## P12067 – Lysozyme C-1, Sus scrofa

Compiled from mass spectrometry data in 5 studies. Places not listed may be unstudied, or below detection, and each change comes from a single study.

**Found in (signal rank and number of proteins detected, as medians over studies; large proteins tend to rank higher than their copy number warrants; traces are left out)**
  stomach pylorus  rank 77 of 3000 (1 study)
  ileal contents  rank 140 of 270 (1 study)
  jejunum  rank 790 of 3500 (1 study)
  proximal colon  rank 1100 of 3500 (1 study)
  duodenum  rank 1400 of 3500 (1 study)
  cecum  rank 1500 of 3500 (1 study)
  ileum  rank 2000 of 3300 (1 study)

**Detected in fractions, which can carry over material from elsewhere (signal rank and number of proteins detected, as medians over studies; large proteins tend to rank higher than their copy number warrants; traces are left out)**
  stomach, decellularized extracellular matrix  rank 47 of 190 (1 study)
  gastric parietal cells, stimulation-associated vesicles  rank 370 of 2400 (1 study)
  blood plasma, depleted of abundant proteins  rank 300 of 1100 (1 study)
  gastric parietal cells, tubulovesicles  rank 620 of 2400 (1 study)